## Prkag1 – 5'-AMP-activated protein kinase subunit gamma-1 in Mus musculus [O54950]

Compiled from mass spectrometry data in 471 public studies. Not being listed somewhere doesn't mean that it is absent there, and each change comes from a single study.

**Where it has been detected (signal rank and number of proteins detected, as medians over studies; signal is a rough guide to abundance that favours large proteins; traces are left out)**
- reticulocytes [no. 350 of 2000 (1 study)]
- glomeruli [no. 1000 of 9700 (1 study)]
- granulosa cells [no. 640 of 3200 (1 study)]
- nucleus pulposus [no. 820 of 4300 (1 study)]
- triceps brachii muscle [no. 630 of 2000 (1 study)]
- liver sinusoidal endothelial cells [no. 1200 of 6500 (1 study)]
- quadriceps muscle [no. 830 of 3100 (3 studies, 480 to 1000)]
- lung fibroblasts [no. 1300 of 7100 (1 study)]
- kidney glomerulus [no. 1500 of 8800 (1 study)]
- proximal colon [no. 1200 of 5900 (1 study)]
- pancreatic cancer organoids [no. 1100 of 5100 (1 study)]
- large intestine [no. 1400 of 7300 (1 study)]
- bone marrow [no. 1400 of 7600 (2 studies, 1100 to 1700)]
- visceral adipose tissue [no. 1500 of 8700 (1 study)]
- subcutaneous adipose tissue [no. 1500 of 8700 (1 study)]
- distal colon [no. 1300 of 6000 (1 study)]
- lung neutrophils [no. 1100 of 4000 (2 studies, 760 to 1400)]
- MIN6 cells [no. 1300 of 5600 (2 studies, 1200 to 1300)]
- peripheral nerve [no. 930 of 2900 (1 study)]
- lens fiber cells [no. 830 of 2300 (1 study)]
- muscle [no. 1000 of 3500 (2 studies, 840 to 1200)]
- C2C12 cells [no. 1400 of 6100 (2 studies, 1000 to 1700)]
- gastric epithelial cells [no. 1200 of 4400 (1 study)]
- brown adipose tissue [no. 1300 of 4600 (7 studies, 970 to 1600)]
- tenocytes [no. 1500 of 6200 (1 study)]
- Hoxb8-derived neutrophils [no. 1200 of 3900 (1 study)]
- Hepa 1-6 cells [no. 1500 of 6100 (2 studies, 1300 to 1700)]
- cultured microglia [no. 1600 of 7000 (1 study)]
- ileum [no. 1500 of 6100 (1 study)]
- iKras PDAC cells [no. 1400 of 5100 (1 study)]
- diaphragm [no. 1500 of 6100 (1 study)]
- cardiomyocytes [no. 1500 of 5800 (2 studies, 1300 to 1700)]
- heart infarct border zone [no. 1100 of 2900 (1 study)]
- mesangial cells [no. 1200 of 3500 (1 study)]
- left ventricle [no. 1400 of 4800 (3 studies, 1300 to 2000)]
- podocytes [no. 1500 of 5500 (2 studies)]
- bone marrow neutrophils [no. 1300 of 4000 (3 studies, 820 to 2100)]
- spinal cord stem cell cultures [no. 1800 of 7700 (1 study)]
- glomerulus [no. 1400 of 4200 (3 studies, 1300 to 1500)]
- colon epithelium (Mus musculus with Citrobacter rodentium) [no. 1700 of 6300 (1 study)]
- natural killer cells [no. 1400 of 4600 (2 studies, 1300 to 1600)]
- immortalized macrophages [no. 1500 of 4900 (1 study)]
- soleus muscle [no. 1500 of 4800 (5 studies, 1400 to 2200)]
- ML-1 cells [no. 1800 of 7000 (1 study)]
- colon epithelial cells [no. 1500 of 4700 (5 studies, 1300 to 2900)]
- small intestine epithelium [no. 1500 of 4900 (1 study)]
- skeletal muscle [no. 1300 of 3200 (14 studies, middle half 980 to 1500)]
- adipose tissue [no. 1800 of 6500 (1 study)]
- heart left ventricle [no. 1400 of 3900 (4 studies, 1000 to 1500)]
- gastrocnemius muscle [no. 1300 of 3400 (5 studies, 1100 to 1600)]
- CD4+ T cells [no. 1900 of 7100 (7 studies, 1200 to 3200)]
- glomerular endothelial cells [no. 1400 of 4000 (1 study)]
- thoracic aorta [no. 2000 of 7900 (1 study)]
- heart [no. 1500 of 4100 (25 studies, middle half 1200 to 1700)]
- fibroblasts [no. 1900 of 6400 (2 studies)]
- preosteoclasts [no. 1700 of 5600 (1 study)]
- MEF cells [no. 1700 of 5100 (1 study)]
- peritoneal exudate cells [no. 1600 of 4700 (1 study)]
- spleen [no. 1900 of 6600 (11 studies, middle half 1300 to 2300)]
- LLC cells [no. 1700 of 5500 (1 study)]
- lung [no. 1900 of 6000 (16 studies, middle half 1400 to 2600)]
- oocytes [no. 1400 of 3600 (5 studies, 990 to 3600)]
- Neuro-2a cells [no. 2100 of 7200 (2 studies, 1400 to 2700)]
- kidney [no. 1800 of 5700 (21 studies, middle half 1600 to 2300)]
- B cells [no. 2000 of 6800 (2 studies)]
- CLU177 cells [no. 1600 of 4100 (1 study)]
- midbrain [no. 1800 of 5100 (1 study)]
- peritoneal macrophages [no. 2000 of 6800 (1 study)]
- colon (Mus musculus with Citrobacter rodentium) [no. 1700 of 4700 (1 study)]
- AML12 cells [no. 1600 of 3900 (2 studies, 1500 to 1700)]
- mIMCD3 cells [no. 1900 of 5400 (1 study)]
- hepatocytes [no. 2200 of 7600 (3 studies, 1900 to 2600)]
- bEnd.3 cells [no. 1900 of 5300 (2 studies, 1700 to 2000)]
- peritoneal mast cells [no. 1700 of 4700 (1 study)]
- embryonic fibroblasts [no. 2000 of 6400 (17 studies, middle half 1800 to 2600)]
- reprogrammed hepatocytes [no. 1600 of 3800 (1 study)]
- splenic red pulp macrophages [no. 2100 of 6400 (1 study)]
- hematopoietic progenitor cells [no. 2100 of 6600 (1 study)]
- tibialis anterior muscle [no. 1100 of 2000 (3 studies, 920 to 1600)]
- alveolar macrophages [no. 1600 of 4000 (1 study)]
- pancreatic islets [no. 2200 of 7000 (4 studies, 1600 to 3300)]
- oocytes and preimplantation embryos [no. 1300 of 2600 (1 study)]
- gonadal adipose tissue [no. 2100 of 6400 (1 study)]
- submandibular gland [no. 1700 of 3900 (1 study)]
- bone marrow-derived macrophages (Mus musculus with Mycobacterium avium) [no. 1200 of 2100 (1 study)]
- MutuDC cells [no. 2200 of 6400 (1 study)]
- liver [no. 1900 of 5200 (63 studies, middle half 1500 to 2400)]
- forebrain [no. 2400 of 7600 (1 study)]
- muscle-tendon junction [no. 1600 of 3400 (1 study)]
- primary neurons [no. 2600 of 9200 (1 study)]
- colon [no. 1600 of 3400 (11 studies, middle half 1400 to 1900)]
- aorta [no. 1900 of 4400 (3 studies, 1800 to 2300)]
- hepatoma cells [no. 2600 of 8600 (1 study)]
- full-grown oocytes [no. 1700 of 3800 (2 studies, 1400 to 2100)]
- NIH-3T3 cells [no. 2200 of 5800 (4 studies, 1900 to 2700)]
- blood progenitor cells [no. 2600 of 8300 (1 study)]
- sublingual gland [no. 1800 of 3900 (1 study)]
- blood myeloid cells [no. 2200 of 6000 (1 study)]
- Paneth cells [no. 1900 of 4600 (1 study)]
- synovial fluid cells [no. 1600 of 3100 (1 study)]
- left atrium [no. 2100 of 5300 (2 studies, 1500 to 2700)]
- rectus femoris muscle [no. 1500 of 2700 (1 study)]
- spleen B cells [no. 2200 of 5900 (2 studies, 2100 to 2400)]
- T-cell blasts [no. 1900 of 4100 (1 study)]
- pericytes [no. 2100 of 5000 (1 study)]
- B16-F10 cells [no. 2500 of 7400 (1 study)]
- bone marrow-derived macrophages [no. 2300 of 6200 (8 studies, middle half 1800 to 2400)]
- brain endothelial cells [no. 2200 of 5500 (3 studies, 1500 to 3000)]
- IMG microglial cells [no. 2600 of 7700 (2 studies)]
- bone marrow inflammatory monocytes [no. 2400 of 6700 (1 study)]
- AML cells [no. 2200 of 5600 (1 study)]
- alveolar type 2 cells [no. 1800 of 3700 (1 study)]
- kidney tubules [no. 2300 of 6100 (2 studies, 2200 to 2400)]
- CD8+ T cells [no. 2400 of 6700 (11 studies, middle half 2200 to 3000)]
- right ventricle [no. 2100 of 4900 (3 studies, 1300 to 2400)]
- prefrontal cortex [no. 2300 of 6200 (3 studies, 2100 to 4100)]
- microglia [no. 2300 of 6100 (8 studies, middle half 2000 to 2700)]
- activated B cells [no. 2600 of 7800 (2 studies, 2500 to 2800)]
- paw skin [no. 2500 of 6900 (2 studies, 2300 to 2700)]
- pancreatic cancer cells [no. 2500 of 7100 (1 study)]
- calvarial osteoblasts [no. 2200 of 4800 (1 study)]
- prostate [no. 1700 of 3100 (2 studies, 1600 to 1800)]
- Paneth cells (Mus musculus with Salmonella enterica) [no. 2100 of 4600 (1 study)]
- blood basophils [no. 1900 of 3700 (1 study)]
- MII oocytes [no. 2300 of 5200 (2 studies, 1700 to 2800)]
- Th2 cells [no. 2700 of 7200 (2 studies, 2400 to 2900)]
- sciatic nerve [no. 2200 of 4900 (4 studies, 1100 to 2700)]
- marginal zone B cells [no. 2200 of 4900 (1 study)]
- splenic marginal zone B cells [no. 2200 of 4900 (1 study)]
- right atrium [no. 2400 of 5500 (2 studies, 1700 to 3100)]
- naive CD8+ T cells [no. 2200 of 4700 (2 studies, 1600 to 2800)]
- immortalized bone marrow-derived macrophages [no. 2100 of 4400 (1 study)]
- spinal cord macrophages [no. 3000 of 8400 (1 study)]
- 8-cell embryo [no. 2000 of 3900 (2 studies, 1400 to 2600)]
- lymph node T cells [no. 2700 of 7000 (1 study)]
- mast cells [no. 2700 of 6600 (1 study)]
- jejunum [no. 2900 of 7600 (2 studies, 2800 to 2900)]
- 2-cell embryo [no. 1600 of 2200 (1 study)]
- 1-cell embryo [no. 1600 of 2500 (1 study)]
- spleen T cells [no. 1900 of 3300 (1 study)]
- lung adenocarcinoma cells [no. 2500 of 5500 (1 study)]
- spinal cord neural stem cells [no. 2400 of 5400 (1 study)]
- hippocampal graft (Homo sapiens with Mus musculus) [no. 2900 of 7600 (1 study)]
- B16 cells [no. 2500 of 5600 (1 study)]
- liver endothelial cells [no. 2200 of 4100 (1 study)]
- late 1-cell embryo [no. 2500 of 5200 (2 studies, 1700 to 3200)]
- small cell lung cancer cells [no. 2600 of 5700 (1 study)]
- NSC-34 cells [no. 2700 of 6300 (1 study)]
- tendon [no. 2100 of 3600 (1 study)]
- aortic root [no. 1700 of 2400 (1 study)]
- retina [no. 2600 of 5800 (7 studies, 820 to 3300)]
- Hoxb8 progenitor cells [no. 2400 of 4800 (1 study)]
- cerebellum [no. 2800 of 6700 (4 studies, 1600 to 3700)]
- MH22a cells [no. 2800 of 6300 (1 study)]
- cecum [no. 2300 of 4200 (1 study)]
- dorsal root ganglion [no. 3100 of 7900 (3 studies, 2200 to 3300)]
- inhibitory forebrain neurons [no. 2200 of 3800 (1 study)]
- preCFU-E bone marrow progenitors [no. 2300 of 4400 (1 study)]
- late 2-cell embryo [no. 2600 of 5200 (2 studies, 1800 to 3400)]
- C2C12 myotubes [no. 2600 of 5400 (2 studies, 1800 to 3400)]
- T cells [no. 2800 of 6100 (3 studies, 2700 to 2900)]
- intestinal epithelial cells [no. 3000 of 7300 (1 study)]
- embryonic stem cells [no. 2600 of 5500 (14 studies, middle half 2500 to 2900)]
- cortical thymic epithelial cells [no. 1900 of 2900 (1 study)]
- LM3 cells [no. 2700 of 5800 (1 study)]
- embryo [no. 2600 of 5400 (2 studies, 1800 to 3500)]
- cytotoxic T cells [no. 2900 of 6600 (5 studies, 2500 to 3100)]
- skin fibroblasts [no. 2700 of 5400 (1 study)]
- stomach [no. 3200 of 7700 (3 studies, 1700 to 3500)]
- 4-cell embryo [no. 2200 of 3600 (2 studies, 1300 to 3100)]
- BV-2 cells [no. 2900 of 6200 (3 studies, 2800 to 3600)]
- KPK cells [no. 2200 of 3700 (1 study)]
- pancreas [no. 3200 of 7400 (2 studies, 3100 to 3400)]
- preMegE bone marrow progenitors [no. 2400 of 4200 (1 study)]
- pre-B cells [no. 2100 of 3100 (1 study)]
- embryo head [no. 3200 of 7400 (1 study)]
- small intestine [no. 2900 of 6000 (2 studies, 2800 to 3000)]
- cortical neurons [no. 3000 of 6200 (4 studies, 2100 to 4600)]
- thymus [no. 3400 of 7900 (2 studies, 2900 to 3800)]
- morula [no. 2500 of 4300 (2 studies, 2100 to 2900)]
- gastruloids [no. 2700 of 5000 (1 study)]
- cerebral cortex [no. 3100 of 6600 (7 studies, 2700 to 4200)]
- ovary [no. 3200 of 6900 (2 studies, 3000 to 3400)]
- naive CD4+ T cells [no. 2100 of 3100 (1 study)]
- cortical astrocytes [no. 3100 of 6500 (1 study)]
- neural retina [no. 3100 of 6200 (2 studies, 1700 to 4400)]
- mini-oocytes [no. 3000 of 6000 (1 study)]
- cardiac outflow tract [no. 3100 of 6200 (1 study)]
- muscle stem cells [no. 3000 of 5900 (2 studies, 2600 to 3400)]
- forepaw [no. 2300 of 3500 (1 study)]
- mixed forebrain culture [no. 2300 of 3300 (1 study)]
- thalamus [no. 3700 of 8800 (1 study)]
- head [no. 3000 of 5800 (1 study)]
- brain [no. 3100 of 6000 (27 studies, middle half 2400 to 3600)]
- subcutaneous white adipose tissue [no. 3400 of 7100 (2 studies, 2400 to 4300)]
- femur [no. 3200 of 6200 (1 study)]
- striatum [no. 3400 of 7200 (4 studies, 1900 to 4300)]
- KP-1 cells [no. 2500 of 3600 (1 study)]
- somites [no. 3600 of 7500 (1 study)]
- NCU10K cells [no. 2500 of 3600 (1 study)]
- anterior presomitic mesoderm [no. 3600 of 7500 (1 study)]
- intestinal organoids [no. 3000 of 5300 (2 studies, 1900 to 4100)]
- hippocampus [no. 3300 of 6300 (12 studies, middle half 3000 to 4100)]
- blastocyst [no. 2900 of 5100 (2 studies, 2900 to 3000)]
- lung tumor [no. 3100 of 5500 (1 study)]
- intestine [no. 3700 of 7600 (3 studies, 2700 to 4300)]
- γδT17 cells [no. 3300 of 6100 (1 study)]
- N9 microglia [no. 3400 of 6300 (1 study)]
- calvaria [no. 2900 of 4600 (1 study)]
- kidney medullary cells [no. 2800 of 4200 (1 study)]
- RAW264.7 cells [no. 3000 of 4900 (1 study)]
- cortico-hippocampal neurons [no. 2700 of 4000 (1 study)]
- macrophages [no. 3300 of 5500 (2 studies, 3000 to 3600)]
- primary myoblasts [no. 3400 of 6000 (1 study)]
- forearm bone [no. 3600 of 6400 (1 study)]
- epididymal white adipose tissue [no. 3300 of 5500 (4 studies, 1900 to 4100)]
- pelvis [no. 3600 of 6100 (1 study)]
- neuroblastoma tumor [no. 4400 of 8200 (2 studies, 4200 to 4600)]
- astrocytes [no. 4000 of 6800 (2 studies, 3600 to 4400)]
- posterior presomitic mesoderm [no. 4200 of 7400 (1 study)]
- pluripotent stem cells [no. 4100 of 7000 (1 study)]
- hypothalamus [no. 4300 of 7100 (3 studies, 4200 to 4600)]
- J774A.1 cells [no. 4000 of 5900 (1 study)]
- cortex [no. 4300 of 6700 (1 study)]
- spermatogonia [no. 4700 of 7300 (1 study)]
- gonadal white adipocytes [no. 4800 of 7600 (1 study)]
- hippocampal neurons [no. 5100 of 8000 (1 study)]
- testis [no. 5000 of 7800 (4 studies, 3800 to 5600)]

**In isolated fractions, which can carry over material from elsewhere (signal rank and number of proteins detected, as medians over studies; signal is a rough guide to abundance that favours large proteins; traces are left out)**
- heart left ventricle, soluble fraction [no. 640 of 3800 (1 study)]
- C2C12 cells, cytoplasm [no. 890 of 6900 (1 study)]
- brain microvessels, microvascular fragments [no. 1200 of 9100 (1 study)]
- gastrocnemius muscle, soluble fraction [no. 1000 of 4300 (1 study)]
- T-cell blasts, T-cell immunological synaptosomes [no. 950 of 3300 (1 study)]
- liver, cytoplasm [no. 1400 of 6600 (1 study)]
- heart, membranes [no. 1400 of 4900 (1 study)]
- bone marrow, cytoplasm [no. 2100 of 7300 (1 study)]

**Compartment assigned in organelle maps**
- actin cytoskeleton [E14TG2a cells]

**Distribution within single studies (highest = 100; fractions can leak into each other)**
- left atrium 100, right ventricle 97, right atrium 58, left ventricle 14
- cultured microglia 100, microglia 61, BV-2 cells 35
- spleen 100, bone marrow 100, large intestine 86, lung 77, down to small intestine 31
- fractions of 4T1 cells: large extracellular vesicles 100, small extracellular vesicles 86, blebbisomes 68, 2800 g pellet 32, down to motile vesicles 28

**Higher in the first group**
- splenic follicular B cells from mice, sorted and activated in culture with anti-IgM and IL-4 for 24 h; Myc knockout vs control: 1.5× (n=3)
- splenic CD23+ B cells from mice, purified and stimulated in vitro; TLR9 ligand added vs none, in wild-type B cells stimulated with anti-IgM and anti-CD40: 1.3× (n=4)
- splenic CD23+ B cells from mice, purified and stimulated in vitro; TLR9 ligand added vs none, in Rock1 knockout B cells stimulated with anti-IgM and anti-CD40: 1.3× (n=4)
- neutrophils differentiated from mouse Hoxb8 cells for 4 days vs mouse Hoxb8 cell-derived progenitors, before differentiation; day 4 neutrophils vs day 0 progenitors, control cells: 2.7× (n=3)
- neural stem cells differentiated in culture from mouse E14 embryonic stem cells; Mettl9 knockout vs wild type: quantified only in Mettl9 KO (n=3)
- oocytes isolated from mouse ovaries; postnatal day 15 vs day 10: 1.6× (n=6)

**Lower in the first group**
- B cells purified from lymph nodes of adult C57BL/6 mice; anti-CD40 + IL-4 (40 h) vs naive: 2.2× (n=3)
- B cells purified from lymph nodes of adult C57BL/6 mice; anti-IgM (40 h) vs naive: 1.7× (n=3)
- B cells purified from lymph nodes of adult C57BL/6 mice; anti-IgM + anti-CD40 (40 h) vs naive: 2.1× (n=3)
- B cells purified from lymph nodes of adult C57BL/6 mice; anti-IgM + anti-CD40 + IL-4 (40 h) vs naive: 2.7× (n=3)
- B cells purified from lymph nodes of adult C57BL/6 mice; anti-IgM + IL-4 (40 h) vs naive: 2.7× (n=3)
- interscapular brown adipose tissue of mice; high-fat diet vs normal chow diet: 1.6× (n=4)
- CD8+ T cells from wild-type mice; CD3/CD28 stimulation for 48 h vs not stimulated, Foxk1 knockout: 1.6× (n=4)
- EpCAM+ colonic epithelial cells sorted from distal colon of C57BL/6 mice; wild-type C. rodentium-attached cells (6 dpi) vs uninfected: 1.7× (n=3)
- EpCAM+ colonic epithelial cells sorted from distal colon of C57BL/6 mice; CRM12 C. rodentium-attached cells (6 dpi) vs uninfected: 1.6× (n=3)
- mouse embryonic fibroblasts and early iPSC colonies during reprogramming with Yamanaka factors; CYLD-deficient vs wild-type, day 3 of reprogramming: 1.6× (n=3)
- mouse E14Tg2a embryonic stem cells; epiblast-like stem cells (72 h) vs 2iL ground state: 1.6× (n=3)
- mouse E14Tg2a embryonic stem cells; 2iL to serum/LIF for 3 days vs 2iL: 1.6× (n=3)
- hearts of mice; Rbm20-R636Q homozygous (DCM) vs wild type, both given PBS: 1.3× (n=4)
- immortalized mouse macrophages (wild type); LPS (24 h) vs untreated: 1.5× (n=3)
- immortalized mouse macrophages with CRISPR MARCKS knockout; LPS (6 h) vs untreated, in MARCKS knockout cells: 1.7× (n=3)
- oocyte-like cells (mini-oocytes) induced in culture from mouse embryonic stem cells vs fully grown oocytes collected from ovaries of mice; 4F mini-oocytes (day 21) vs in vivo fully grown oocytes: 4.3× (n=3)
- oocyte-like cells (mini-oocytes) induced in culture from mouse embryonic stem cells vs fully grown oocytes collected from ovaries of mice; 8F mini-oocytes (day 21) vs in vivo fully grown oocytes: 2.7× (n=3)

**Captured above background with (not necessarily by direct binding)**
- immunoprecipitates from lysed sciatic dorsal root ganglia of adult mice; AMPK-alpha pull-down vs normal IgG pull-down, after sham injury: 54× (n=2)
- immunoprecipitates from lysed sciatic dorsal root ganglia of adult mice; AMPK-alpha pull-down vs normal IgG pull-down, after sciatic nerve axotomy: 25× (n=2)
- benzonase-treated chromatin immunoprecipitates from formaldehyde-crosslinked liver of C57BL/6N mice; PROX1 pull-down vs IgG control, with benzonase: 2.4× (n=4)

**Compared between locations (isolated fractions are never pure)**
- extracellular vesicles from mouse 4T1 breast cancer cells; MoVes vs small EVs: 2.8× lower (n=3)
- extracellular vesicles from mouse 4T1 breast cancer cells; MoVes vs large EVs: 4.2× lower (n=3)
- Mus musculus; cTECs vs mTECs: 1.3× higher (n=3)
- Mus musculus nuclear extract; kidney vs liver, ZT4: 1.6× lower (n=3)
- heart tissue of mice; left atrium vs left ventricle: 5.5× higher (n=3)
- Mus musculus; liver vs brain: 1.7× higher (n=2)
- Mus musculus; liver vs brain: 1.4× higher (n=2)
- heart tissue of mice; right atrium vs right ventricle: 1.6× lower (n=3)
- Mus musculus T-cell blasts; TIS vs parental cell lysate: 4.6× higher (n=3)
- Mus musculus T-cell blasts; TIS vs parental cell lysate: 2.4× higher (n=3)
- Mus musculus T-cell blasts; exosomes vs parental cell lysate: 2.4× higher (n=3)
- Mus musculus; thymus vs spleen: 2.6× lower (n=3)